## Homo sapiens RND1, Rho-related GTP-binding protein Rho6 [Q92730]

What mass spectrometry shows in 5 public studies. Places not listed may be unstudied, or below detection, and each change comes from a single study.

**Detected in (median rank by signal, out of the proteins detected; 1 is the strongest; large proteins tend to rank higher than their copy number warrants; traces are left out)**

- induced hepatocytes  #3200 of 5900 (1 study)

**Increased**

- NS1 G184R vs NS1 G184 virus (F103/M106 background) [human A549 cells]: quantified only in FM G184R (n=6)
- influenza A virus infection (18 h) vs mock [human A549 cells]: 1.8-fold (n=3)
- 10 mM FAC vs untreated [human Huh7 hepatoma cells]: 1.7-fold (n=4)
- 1 mM FAC with copper vs untreated [human Huh7 hepatoma cells]: 1.5-fold (n=4)
- 10 mM FAC with copper vs untreated [human Huh7 hepatoma cells]: 2.3-fold (n=4)
- induced hepatocytes vs iPSCs, both control [induced hepatocytes differentiated from human iPSCs in culture vs human induced pluripotent stem cells]: quantified only in iHep control (n=5)
- day 11 of differentiation vs day 0 iPSCs [human Ff-I01 iPSCs differentiated into hepatocyte-like cells in 2D culture]: 2.9-fold (n=3)
- day 13 of differentiation vs day 0 iPSCs [human Ff-I01 iPSCs differentiated into hepatocyte-like cells in 2D culture]: 3.9-fold (n=3)
- day 17 of differentiation vs day 0 iPSCs [human Ff-I01 iPSCs differentiated into hepatocyte-like cells in 2D culture]: 3.1-fold (n=2)
- day 21 of differentiation vs day 0 iPSCs [human Ff-I01 iPSCs differentiated into hepatocyte-like cells in 2D culture]: 4.2-fold (n=3)